Pantetheine

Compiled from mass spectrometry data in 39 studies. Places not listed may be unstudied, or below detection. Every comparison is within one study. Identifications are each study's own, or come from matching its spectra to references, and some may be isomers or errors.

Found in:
feces (Homo sapiens) [2 studies]
feces (Mus musculus) [2 studies]
heart (Mus musculus) [2 studies]
liver (Mus musculus) [2 studies]
spleen (Mus musculus) [2 studies]
blood serum (Mus musculus) [2 studies]
colon contents (Mus musculus) [2 studies]
cecal contents (Mus musculus) [2 studies]
right ventricle (Rattus norvegicus) [2 studies]
edible part (Capsicum annuum) [1 study]
edible part (Cicer arietinum) [1 study]
mother bulb (Corydalis yanhusuo) [1 study]
son bulb (Corydalis yanhusuo) [1 study]
induced neurons (Homo sapiens) [1 study]
fallopian tube epithelial cells (Homo sapiens) [1 study]
ovarian cancer cells (Homo sapiens) [1 study]
cerebrospinal fluid (Homo sapiens) [1 study]
blood serum (Homo sapiens) [1 study]
MDA-MB-453 cells (Homo sapiens) [1 study]
blood plasma (Homo sapiens) [1 study]
blood (Homo sapiens) [1 study]
A375 cells (Homo sapiens) [1 study]
A375-VR cells (Homo sapiens) [1 study]
red blood cells (Homo sapiens) [1 study]
liver (Macaca fascicularis) [1 study]
hepatic portal vein serum (Macaca fascicularis) [1 study]
induced pluripotent stem cells (Mus musculus) [1 study]
embryonic stem cells (Mus musculus) [1 study]
red blood cells (Mus musculus) [1 study]
brain (Mus musculus) [1 study]
colon (Mus musculus) [1 study]
lung (Mus musculus) [1 study]
skeletal muscle (tibialis anterior) (Mus musculus) [1 study]
skeletal muscle (upper arm) (Mus musculus) [1 study]
4T1 cells (Mus musculus) [1 study]
cecum (Mus musculus with Escherichia coli) [1 study]
cecum (Mus musculus) [1 study]
hippocampus (Mus musculus) [1 study]
peripheral blood mononuclear cells (Mus musculus) [1 study]
spleen macrophages (Mus musculus) [1 study]
liver macrophages (Mus musculus) [1 study]
cultured kidney cells (Mus musculus) [1 study]
kidney (Mus musculus) [1 study]
proximal small intestine contents (Mus musculus) [1 study]
mid small intestine contents (Mus musculus) [1 study]
distal small intestine contents (Mus musculus) [1 study]
bone marrow-derived macrophages (Mus musculus) [1 study]
bone marrow-derived macrophages (Mus musculus with Escherichia coli) [1 study]
blood plasma (Mus musculus) [1 study]
infected red blood cells (Plasmodium falciparum with Homo sapiens) [1 study]
fruit (Prunus armeniaca) [1 study]
hippocampus (Rattus norvegicus) [1 study]
cultured cells (Salmonella enterica) [1 study]
edible part (Solanum lycopersicum) [1 study]
edible part (Spinacia oleracea) [1 study]
edible part (Zea mays) [1 study]
dental plaque (microbial community with Homo sapiens) [1 study]
feces (microbial community with Mus musculus) [1 study]
feces (microbial community with Homo sapiens) [1 study]

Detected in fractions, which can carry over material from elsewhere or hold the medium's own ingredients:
culture medium (Homo sapiens) [1 study]

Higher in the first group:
iron dextran infusion vs saline infusion, without irradiation [liver of adult mice]: 4.7× (n=4)
8 Gy irradiation vs not irradiated, after saline infusion [red blood cells of mice]: 1.9× (n=4)
9 Gy irradiation vs not irradiated, after saline infusion [red blood cells of mice]: 2.2× (n=4)
10 Gy irradiation vs not irradiated, after saline infusion [red blood cells of mice]: 2.1× (n=4)
11 Gy irradiation vs not irradiated, after saline infusion [red blood cells of mice]: 2.4× (n=4)
7 Gy irradiation vs not irradiated, after iron dextran infusion [red blood cells of mice]: 1.7× (n=5)
42 days of cold storage vs 1 day [leukodepleted packed red blood cells from healthy adult donors in ACD-A/AS-3 additive solution, cold-stored]: 2.1× (n=6)
SC144 vs vehicle, both in monocrotaline rats [right ventricular free wall of adult male rats]: 1.8× (n=10)
8 Gy irradiation vs not irradiated, both saline-infused [spleen of mice]: 1.8× (n=4)
10 Gy irradiation vs not irradiated, both iron-infused [spleen of mice]: 1.7× (n=5)
11 Gy irradiation vs not irradiated, both iron-infused [spleen of mice]: 2.4× (n=5)

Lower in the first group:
amoxicillin vs vehicle [luminal contents of the cecum of C57BL/6 mice]: 15× (n=6)
amoxicillin vs vehicle [luminal contents of the colon of C57BL/6 mice]: 8.5× (n=5)
11 Gy irradiation vs not irradiated, both after saline infusion [stool of mice]: 4.2× (n=4)
high-cellulose purified diet vs low-fiber purified diet, both with anti-PD-1 [feces of female C57BL/6J mice bearing subcutaneous tumors]: 3.3× (n=6)
transverse aortic constriction vs sham surgery, both on vehicle [heart tissue of mice]: 2.1× (n=4)
MMV1578884 (10x IC50, 2.5 h) vs no drug [purified 3D7 Plasmodium falciparum-infected human red blood cells]: 2.3× (n=3)
beta-thalassemia (Hbbth3/+) vs wild type [liver macrophages from adult female mice]: 2.8× (n=11)
maturity period vs expansion period [mother bulbs of field-grown Corydalis yanhusuo]: 8.8× (n=3)
monocrotaline with vehicle vs control [right ventricular free wall of adult male rats]: 1.9× (n=10)
maturity period vs expansion period [son bulbs of field-grown Corydalis yanhusuo]: 8.2× (n=3)